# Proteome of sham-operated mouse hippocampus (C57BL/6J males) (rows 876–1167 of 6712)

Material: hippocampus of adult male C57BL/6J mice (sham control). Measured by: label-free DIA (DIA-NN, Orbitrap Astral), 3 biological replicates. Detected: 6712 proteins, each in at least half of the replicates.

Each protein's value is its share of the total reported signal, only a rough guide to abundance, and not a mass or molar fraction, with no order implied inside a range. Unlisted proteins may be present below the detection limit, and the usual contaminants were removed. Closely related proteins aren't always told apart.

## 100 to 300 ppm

| gene | protein id | protein |
| --- | --- | --- |
| Abhd17b | Q7M759 | Alpha/beta hydrolase domain-containing protein 17B |
| Abi2 | P62484 | Abl interactor 2 |
| Acaa2 | Q8BWT1 | 3-ketoacyl-CoA thiolase, mitochondrial |
| Acly | Q91V92 | ATP-citrate synthase |
| Acsl6 | Q91WC3 | Long-chain-fatty-acid--CoA ligase 6 |
| Actr1b | Q8R5C5 | Beta-centractin |
| Actr3b | Q641P0 | Actin-related protein 3B |
| Adam11 | Q9R1V4 | Disintegrin and metalloproteinase domain-containing protein 11 |
| Adh5 | P28474 | Alcohol dehydrogenase class-3 |
| Agap3 | Q8VHH5 | Arf-GAP with GTPase, ANK repeat and PH domain-containing protein 3 |
| Agfg1 | Q8K2K6 | Arf-GAP domain and FG repeat-containing protein 1 |
| Ahcyl2 | Q68FL4 | Putative adenosylhomocysteinase 3 |
| Aifm1 | Q9Z0X1 | Apoptosis-inducing factor 1, mitochondrial |
| Ak3 | Q9WTP7 | GTP:AMP phosphotransferase AK3, mitochondrial |
| Ak5 | Q920P5 | Adenylate kinase isoenzyme 5 |
| Alcam | Q61490 | CD166 antigen |
| Aldh1b1 | Q9CZS1 | Aldehyde dehydrogenase X, mitochondrial |
| Alyref | O08583 | THO complex subunit 4 |
| Ap1m1 | P35585 | AP-1 complex subunit mu-1 |
| Ap3b2 | Q9JME5 | AP-3 complex subunit beta-2 |
| App | P12023 | Amyloid-beta precursor protein |
| Arf6 | P62331 | ADP-ribosylation factor 6 |
| Arfgap1 | Q9EPJ9 | ADP-ribosylation factor GTPase-activating protein 1 |
| Ass1 | P16460 | Argininosuccinate synthase |
| Atp1b3 | P97370 | Sodium/potassium-transporting ATPase subunit beta-3 |
| Atp2b3 | A2ALL9 | Calcium-transporting ATPase |
| Atp5f1e | P56382 | ATP synthase F(1) complex subunit epsilon, mitochondrial |
| Atp5pf | P97450 | ATP synthase peripheral stalk subunit F6, mitochondrial |
| Atp8a1 | P70704 | Phospholipid-transporting ATPase IA |
| Cab39 | Q06138 | Calcium-binding protein 39 |
| Cacng8 | Q8VHW2 | Voltage-dependent calcium channel gamma-8 subunit |
| Cacybp | Q9CXW3 | Calcyclin-binding protein |
| Calu | O35887 | Calumenin |
| Camk1d | Q8BW96 | Calcium/calmodulin-dependent protein kinase type 1D |
| Caskin1 | Q6P9K8 | Caskin-1 |
| Cbr3 | Q8K354 | Carbonyl reductase [NADPH] 3 |
| Cbx3 | P23198 | Chromobox protein homolog 3 |
| Cct5 | P80316 | T-complex protein 1 subunit epsilon |
| Cct6a | P80317 | T-complex protein 1 subunit zeta |
| Cct7 | P80313 | T-complex protein 1 subunit eta |
| Cd9 | P40240 | CD9 antigen |
| Cdh13 | Q9WTR5 | Cadherin-13 |
| Cdipt | Q8VDP6 | CDP-diacylglycerol--inositol 3-phosphatidyltransferase |
| Cdk17 | Q8K0D0 | Cyclin-dependent kinase 17 |
| Cdk5 | P49615 | Cyclin-dependent kinase 5 |
| Ces1c | P23953 | Carboxylesterase 1C |
| Chchd3 | Q9CRB9 | MICOS complex subunit Mic19 |
| Chmp4b | Q9D8B3 | Charged multivesicular body protein 4b |
| Cltb | Q6IRU5 | Clathrin light chain B |
| Cops4 | O88544 | COP9 signalosome complex subunit 4 |
| Cops5 | O35864 | COP9 signalosome complex subunit 5 |
| Cops6 | O88545 | COP9 signalosome complex subunit 6 |
| Coq9 | Q8K1Z0 | Ubiquinone biosynthesis protein COQ9, mitochondrial |
| Coro1b | Q9WUM3 | Coronin-1B |
| Coro1c | Q9WUM4 | Coronin-1C |
| Coro2b | Q8BH44 | Coronin-2B |
| Cox7a2 | P48771 | Cytochrome c oxidase subunit 7A2, mitochondrial |
| Cse1l | Q9ERK4 | Exportin-2 |
| Csnk2a1 | Q60737 | Casein kinase II subunit alpha |
| Csnk2b | P67871 | Casein kinase II subunit beta |
| Cul2 | Q9D4H8 | Cullin-2 |
| Cul5 | Q9D5V5 | Cullin-5 |
| Cyb5r3 | Q9DCN2 | NADH-cytochrome b5 reductase 3 |
| Cyria | Q8BHZ0 | CYFIP-related Rac1 interactor A |
| Cyth2 | P63034 | Cytohesin-2 |
| Dctn1 | O08788 | Dynactin subunit 1 |
| Dcxr | Q91X52 | L-xylulose reductase |
| Ddx39b | Q9Z1N5 | Spliceosome RNA helicase Ddx39b |
| Ddx5 | Q61656 | Probable ATP-dependent RNA helicase DDX5 |
| Decr1 | Q9CQ62 | 2,4-dienoyl-CoA reductase [(3E)-enoyl-CoA-producing], mitochondrial |
| Dlg1 | Q811D0 | Disks large homolog 1 |
| Dnaja1 | P63037 | DnaJ homolog subfamily A member 1 |
| Dnaja2 | Q9QYJ0 | DnaJ homolog subfamily A member 2 |
| Dnajc6 | Q80TZ3 | Auxilin |
| Dtd1 | Q9DD18 | D-aminoacyl-tRNA deacylase 1 |
| Dync1li2 | Q6PDL0 | Cytoplasmic dynein 1 light intermediate chain 2 |
| Ehd1 | Q9WVK4 | EH domain-containing protein 1 |
| Elavl1 | P70372 | ELAV-like protein 1 |
| Elavl3 | Q60900 | ELAV-like protein 3 |
| Epn1 | Q80VP1 | Epsin-1 |
| Eri3 | Q8C460 | ERI1 exoribonuclease 3 |
| Etfdh | Q921G7 | Electron transfer flavoprotein-ubiquinone oxidoreductase, mitochondrial |
| Ewsr1 | Q61545 | RNA-binding protein EWS |
| Exoc4 | O35382 | Exocyst complex component 4 |
| Exoc7 | O35250 | Exocyst complex component 7 |
| Fam162a | Q9D6U8 | Protein FAM162A |
| Fgf12 | P61329 | Fibroblast growth factor 12 |
| Fis1 | Q9CQ92 | Mitochondrial fission 1 protein |
| Fubp1 | Q91WJ8 | Far upstream element-binding protein 1 |
| Gabbr2 | Q80T41 | Gamma-aminobutyric acid type B receptor subunit 2 |
| Ganab | Q8BHN3 | Neutral alpha-glucosidase AB |
| Gars1 | Q9CZD3 | Glycine--tRNA ligase |
| Gdap1l1 | Q8VE33 | Ganglioside-induced differentiation-associated protein 1-like 1 |
| Glod4 | Q9CPV4 | Glyoxalase domain-containing protein 4 |
| Glrx3 | Q9CQM9 | Glutaredoxin-3 |
| Gmpr | Q9DCZ1 | GMP reductase 1 |
| Gnai1 | B2RSH2 | Guanine nucleotide-binding protein G(i) subunit alpha-1 |
| Gng12 | Q9DAS9 | Guanine nucleotide-binding protein G(I)/G(S)/G(O) subunit gamma-12 |
| Gpx4 | O70325 | Phospholipid hydroperoxide glutathione peroxidase GPX4 |
| Gria2 | P23819 | Glutamate receptor 2 |
| H1-0 | P10922 | Histone H1.0 |
| Hadha | Q8BMS1 | Trifunctional enzyme subunit alpha, mitochondrial |
| Hbb-b1 | P02088 | Hemoglobin subunit beta-1 |
| HC | A0A0E4B366 | MAb 44B1 heavy chain |
| Hdgf | P51859 | Hepatoma-derived growth factor |
| Hdgfl3 | Q9JMG7 | Hepatoma-derived growth factor-related protein 3 |
| Hebp1 | Q9R257 | Heme-binding protein 1 |
| Hexb | P20060 | Beta-hexosaminidase subunit beta |
| Hgs | Q99LI8 | Hepatocyte growth factor-regulated tyrosine kinase substrate |
| Hnrnpa0 | Q9CX86 | Heterogeneous nuclear ribonucleoprotein A0 |
| Hnrnpm | Q9D0E1 | Heterogeneous nuclear ribonucleoprotein M |
| Hnrnpr | Q3U8W9 | RRM domain-containing protein |
| Hspa1b | P17879 | Heat shock 70 kDa protein 1B |
| Hyou1 | Q9JKR6 | Hypoxia up-regulated protein 1 |
| Iars2 | Q8BIJ6 | Isoleucine--tRNA ligase, mitochondrial |
| Ide | Q9JHR7 | Insulin-degrading enzyme |
| Ighg2b | P01867 | Immunoglobulin heavy constant gamma 2B |
| Ilf2 | Q9CXY6 | Interleukin enhancer-binding factor 2 |
| Impact | O55091 | Protein IMPACT |
| Iqsec1 | Q8R0S2 | IQ motif and SEC7 domain-containing protein 1 |
| Iqsec2 | Q5DU25 | IQ motif and SEC7 domain-containing protein 2 |
| Ivd | Q9JHI5 | Isovaleryl-CoA dehydrogenase, mitochondrial |
| Kcna1 | P16388 | Potassium voltage-gated channel subfamily A member 1 |
| Kcnab1 | P63143 | Voltage-gated potassium channel subunit beta-1 |
| Kctd12 | Q6WVG3 | BTB/POZ domain-containing protein KCTD12 |
| Kif2a | P28740 | Kinesin-like protein KIF2A |
| Klc2 | O88448 | Kinesin light chain 2 |
| L1cam | P11627 | Neural cell adhesion molecule L1 |
| Lancl1 | O89112 | Glutathione S-transferase LANCL1 |
| Letm1 | Q9Z2I0 | Mitochondrial proton/calcium exchanger protein |
| Lingo1 | Q9D1T0 | Leucine-rich repeat and immunoglobulin-like domain-containing nogo receptor-interacting protein 1 |
| Lmnb2 | P21619 | Lamin-B2 |
| Lrrc57 | Q9D1G5 | Leucine-rich repeat-containing protein 57 |
| Lrrc59 | Q922Q8 | Leucine-rich repeat-containing protein 59 |
| Madd | Q80U28 | MAP kinase-activating death domain protein |
| Maoa | Q64133 | Amine oxidase [flavin-containing] A |
| Map1lc3b | Q9CQV6 | Microtubule-associated protein 1 light chain 3 beta |
| Map1s | Q8C052 | Microtubule-associated protein 1S |
| Map2k4 | P47809 | Dual specificity mitogen-activated protein kinase kinase 4 |
| Mapk10 | Q61831 | Mitogen-activated protein kinase 10 |
| Mapre1 | Q61166 | Microtubule-associated protein RP/EB family member 1 |
| Mat2a | Q3THS6 | S-adenosylmethionine synthase isoform type-2 |
| Mff | Q6PCP5 | Mitochondrial fission factor |
| Mgst3 | Q9CPU4 | Glutathione S-transferase 3, mitochondrial |
| Micos13 | Q8R404 | MICOS complex subunit MIC13 |
| Mink1 | Q9JM52 | Misshapen-like kinase 1 |
| Mlf2 | Q99KX1 | Myeloid leukemia factor 2 |
| Mpi | Q924M7 | Mannose-6-phosphate isomerase |
| Mpp2 | Q9WV34 | MAGUK p55 subfamily member 2 |
| Mtx1 | P47802 | Metaxin-1 |
| Mtx2 | O88441 | Metaxin-2 |
| Myef2 | Q8C854 | Myelin expression factor 2 |
| Myh9 | Q8VDD5 | Myosin-9 |
| Myo18a | Q9JMH9 | Unconventional myosin-XVIIIa |
| Nampt | Q99KQ4 | Nicotinamide phosphoribosyltransferase |
| Nap1l4 | Q78ZA7 | Nucleosome assembly protein 1-like 4 |
| Ncam2 | O35136 | Neural cell adhesion molecule 2 |
| Ndrg1 | Q62433 | Protein NDRG1 |
| Ndrg3 | Q9QYF9 | Protein NDRG3 |
| Ndufa2 | Q9CQ75 | NADH dehydrogenase [ubiquinone] 1 alpha subcomplex subunit 2 |
| Ndufb4 | Q9CQC7 | NADH dehydrogenase [ubiquinone] 1 beta subcomplex subunit 4 |
| Nebl | Q9DC07 | LIM zinc-binding domain-containing Nebulette |
| Nfu1 | Q9QZ23 | NFU1 iron-sulfur cluster scaffold homolog, mitochondrial |
| Nlgn2 | Q69ZK9 | Neuroligin-2 |
| Nova2 | A0A1W2P872 | RNA-binding protein Nova-2 |
| Npm1 | Q61937 | Nucleophosmin |
| Nudc | O35685 | Nuclear migration protein nudC |
| Numbl | O08919 | Numb-like protein |
| Oat | P29758 | Ornithine aminotransferase, mitochondrial |
| Ogt | Q8CGY8 | UDP-N-acetylglucosamine--peptide N-acetylglucosaminyltransferase 110 kDa subunit |
| Osbpl1a | Q91XL9 | Oxysterol-binding protein-related protein 1 |
| P4hb | P09103 | Protein disulfide-isomerase |
| Pa2g4 | P50580 | Proliferation-associated protein 2G4 |
| Pals2 | Q9JLB0 | Protein PALS2 |
| Pcca | Q91ZA3 | Propionyl-CoA carboxylase alpha chain, mitochondrial |
| Pclo | Q9QYX7 | Protein piccolo |
| Pde1a | Q61481 | Dual specificity calcium/calmodulin-dependent 3',5'-cyclic nucleotide phosphodiesterase 1A |
| Pde2a | Q922S4 | cGMP-dependent 3',5'-cyclic phosphodiesterase |
| Pdk3 | Q922H2 | [Pyruvate dehydrogenase (acetyl-transferring)] kinase isozyme 3, mitochondrial |
| Pgd | Q9DCD0 | 6-phosphogluconate dehydrogenase, decarboxylating |
| Pgls | Q9CQ60 | 6-phosphogluconolactonase |
| Pip4k2b | Q80XI4 | Phosphatidylinositol 5-phosphate 4-kinase type-2 beta |
| Plpbp | Q9Z2Y8 | Pyridoxal phosphate homeostasis protein |
| Ppa2 | Q91VM9 | Inorganic pyrophosphatase 2, mitochondrial |
| Ppfia3 | P60469 | Liprin-alpha-3 |
| Ppfia4 | B8QI36 | Liprin-alpha 4 |
| Ppid | Q9CR16 | Peptidyl-prolyl cis-trans isomerase D |
| Ppif | Q99KR7 | Peptidyl-prolyl cis-trans isomerase F, mitochondrial |
| Ppme1 | Q8BVQ5 | Protein phosphatase methylesterase 1 |
| Ppp1cc | P63087 | Serine/threonine-protein phosphatase PP1-gamma catalytic subunit |
| Ppp1r12c | Q3UMT1 | Protein phosphatase 1 regulatory subunit 12C |
| Ppp2r5e | Q61151 | Serine/threonine-protein phosphatase 2A 56 kDa regulatory subunit epsilon isoform |
| Ppp4r4 | Q8C0Y0 | Serine/threonine-protein phosphatase 4 regulatory subunit 4 |
| Prkaca | P05132 | cAMP-dependent protein kinase catalytic subunit alpha |
| Prkacb | P68181 | cAMP-dependent protein kinase catalytic subunit beta |
| Psma3 | O70435 | Proteasome subunit alpha type-3 |
| Psmb1 | O09061 | Proteasome subunit beta type-1 |
| Psmb2 | Q9R1P3 | Proteasome subunit beta type-2 |
| Psmc1 | P62192 | 26S proteasome regulatory subunit 4 |
| Psmc2 | P46471 | 26S proteasome regulatory subunit 7 |
| Psmc3 | O88685 | 26S proteasome regulatory subunit 6A |
| Psmc5 | P62196 | 26S proteasome regulatory subunit 8 |
| Psmd14 | O35593 | 26S proteasome non-ATPase regulatory subunit 14 |
| Psmd8 | Q9CX56 | 26S proteasome non-ATPase regulatory subunit 8 |
| Psme1 | P97371 | Proteasome activator complex subunit 1 |
| Ptbp2 | Q91Z31 | Polypyrimidine tract-binding protein 2 |
| Ptpn11 | P35235 | Tyrosine-protein phosphatase non-receptor type 11 |
| Pts | Q9R1Z7 | 6-pyruvoyl tetrahydrobiopterin synthase |
| Purb | O35295 | Transcriptional regulator protein Pur-beta |
| Pvalb | P32848 | Parvalbumin alpha |
| Pzp | Q61838 | Pregnancy zone protein |
| Rab18 | P35293 | Ras-related protein Rab-18 |
| Rab3b | Q9CZT8 | Ras-related protein Rab-3B |
| Rac3 | P60764 | Ras-related C3 botulinum toxin substrate 3 |
| Ranbp1 | P34022 | Ran-specific GTPase-activating protein |
| Rasal1 | Q9Z268 | RasGAP-activating-like protein 1 |
| Rbbp7 | Q60973 | Histone-binding protein RBBP7 |
| Rbbp9 | O88851 | Serine hydrolase RBBP9 |
| Rgs7 | O54829 | Regulator of G-protein signaling 7 |
| Rpl10a | P53026 | Large ribosomal subunit protein uL1 |
| Rpl19 | P84099 | Large ribosomal subunit protein eL19 |
| Rpl23 | P62830 | Large ribosomal subunit protein uL14 |
| Rpl27a | P14115 | Large ribosomal subunit protein uL15 |
| Rpl31 | P62900 | Large ribosomal subunit protein eL31 |
| Rpl34 | Q9D1R9 | Large ribosomal subunit protein eL34 |
| Rpl35a | O55142 | Large ribosomal subunit protein eL33 |
| Rpl36 | P47964 | Large ribosomal subunit protein eL36 |
| Rpl5 | P47962 | Large ribosomal subunit protein uL18 |
| Rps11 | P62281 | Small ribosomal subunit protein uS17 |
| Rps17 | P63276 | Small ribosomal subunit protein eS17 |
| Rps21 | Q9CQR2 | Small ribosomal subunit protein eS21 |
| Rps23 | P62267 | Small ribosomal subunit protein uS12 |
| Rps6 | P62754 | Small ribosomal subunit protein eS6 |
| Rras2 | P62071 | Ras-related protein R-Ras2 |
| Rtcb | Q99LF4 | RNA-splicing ligase RtcB homolog |
| Sccpdh | Q8R127 | Saccharopine dehydrogenase-like oxidoreductase |
| Sdhc | Q9CZB0 | Succinate dehydrogenase cytochrome b560 subunit, mitochondrial |
| Sdhd | Q9CXV1 | Succinate dehydrogenase [ubiquinone] cytochrome b small subunit, mitochondrial |
| Sec22b | O08547 | Vesicle-trafficking protein SEC22b |
| Selenbp1 | P17563 | Methanethiol oxidase |
| Septin2 | P42208 | Septin-2 |
| Serpinb6 | Q60854 | Serpin B6 |
| Sfxn1 | Q99JR1 | Sideroflexin-1 |
| Slc2a1 | P17809 | Solute carrier family 2, facilitated glucose transporter member 1 |
| Slc30a3 | P97441 | Probable proton-coupled zinc antiporter SLC30A3 |
| Slc44a1 | Q6X893 | Choline transporter-like protein 1 |
| Slc6a1 | P31648 | Sodium- and chloride-dependent GABA transporter 1 |
| Slc6a17 | Q8BJI1 | Sodium-dependent neutral amino acid transporter SLC6A17 |
| Slc7a14 | Q8BXR1 | Solute carrier family 7 member 14 |
| Smarcc1 | P97496 | SWI/SNF complex subunit SMARCC1 |
| Snrpb | P27048 | Small nuclear ribonucleoprotein-associated protein B |
| Snrpd1 | P62315 | Small nuclear ribonucleoprotein Sm D1 |
| Snta1 | Q61234 | Alpha-1-syntrophin |
| Snx27 | Q3UHD6 | Sorting nexin-27 |
| Src | P05480 | Proto-oncogene tyrosine-protein kinase Src |
| Sri | Q6P069 | Sorcin |
| Srm | Q64674 | Spermidine synthase |
| Srr | Q9QZX7 | Serine racemase |
| Srsf3 | P84104 | Serine/arginine-rich splicing factor 3 |
| Srsf7 | Q8BL97 | Serine/arginine-rich splicing factor 7 |
| Strap | Q9Z1Z2 | Serine-threonine kinase receptor-associated protein |
| Stx12 | Q9ER00 | Syntaxin-12 |
| Stx7 | O70439 | Syntaxin-7 |
| Sub1 | P11031 | Activated RNA polymerase II transcriptional coactivator p15 |
| Sugt1 | Q9CX34 | Protein SGT1 homolog |
| Syt7 | Q9R0N7 | Synaptotagmin-7 |
| Tardbp | Q921F2 | TAR DNA-binding protein 43 |
| Tfg | Q9D828 | PB1 domain-containing protein |
| Them4 | Q3UUI3 | Acyl-coenzyme A thioesterase THEM4 |
| Timm9 | Q9WV98 | Mitochondrial import inner membrane translocase subunit Tim9 |
| Tmsb4x | P20065 | Thymosin beta-4 |
| Tollip | Q9QZ06 | Toll-interacting protein |
| Tomm40l | Q9CZR3 | Mitochondrial import receptor subunit TOM40B |
| Tpm4 | Q6IRU2 | Tropomyosin alpha-4 chain |
| Trappc3 | O55013 | Trafficking protein particle complex subunit 3 |
| Tsn | Q62348 | Translin |
| Tsr2 | Q8C8T8 | Pre-rRNA-processing protein TSR2 homolog |
| Ttr | P07309 | Transthyretin |
| Txndc17 | Q9CQM5 | Thioredoxin domain-containing protein 17 |
| Ubxn1 | Q922Y1 | UBX domain-containing protein 1 |
| Ufd1 | P70362 | Ubiquitin recognition factor in ER-associated degradation protein 1 |
| Uso1 | Q9Z1Z0 | General vesicular transport factor p115 |
| Usp14 | Q9JMA1 | Ubiquitin carboxyl-terminal hydrolase 14 |
| Vapb | Q9QY76 | Vesicle-associated membrane protein-associated protein B |
| Vma21 | Q78T54 | Vacuolar ATPase assembly integral membrane protein Vma21 |
| Vps26b | Q8C0E2 | Vacuolar protein sorting-associated protein 26B |
| Vta1 | Q9CR26 | Vacuolar protein sorting-associated protein VTA1 homolog |
| Wars1 | P32921 | Tryptophan--tRNA ligase, cytoplasmic |
| Wasl | Q91YD9 | Actin nucleation-promoting factor WASL |
| Wbp2 | P97765 | WW domain-binding protein 2 |
| Yars1 | Q91WQ3 | Tyrosine--tRNA ligase, cytoplasmic |
| Ykt6 | Q9CQW1 | Synaptobrevin homolog YKT6 |